# HSPA1A (Heat shock 70kDa protein 1A), Equus caballus [A0A9L0RZP4]

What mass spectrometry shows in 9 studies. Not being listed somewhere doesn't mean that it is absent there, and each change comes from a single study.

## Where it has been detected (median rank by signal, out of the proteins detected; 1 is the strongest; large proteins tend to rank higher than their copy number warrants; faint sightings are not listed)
  superficial digital flexor tendon: #50 of 4600 (1 study)
  articular cartilage: #51 of 3000 (1 study)
  deep digital flexor tendon: #61 of 3900 (1 study)
  common digital extensor tendon: #62 of 3800 (1 study)
  endometrium: #56 of 2000 (1 study)
  right ventricle: #100 of 4600 (1 study)
  right atrium: #94 of 3900 (2 studies, 80 to 110)
  left ventricle: #120 of 3600 (2 studies, 110 to 120)
  left atrium: #110 of 3100 (3 studies, 92 to 130)
  dental pulp: #75 of 880 (1 study)
  myofibroblasts: #170 of 3200 (1 study)

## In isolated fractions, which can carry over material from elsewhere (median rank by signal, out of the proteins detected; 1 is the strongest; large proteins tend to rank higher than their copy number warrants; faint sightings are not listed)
  myofibroblasts, culture medium: #120 of 610 (1 study)
  co-culture, culture medium: #160 of 600 (1 study)
  blood plasma, depleted of abundant proteins: #280 of 930 (1 study)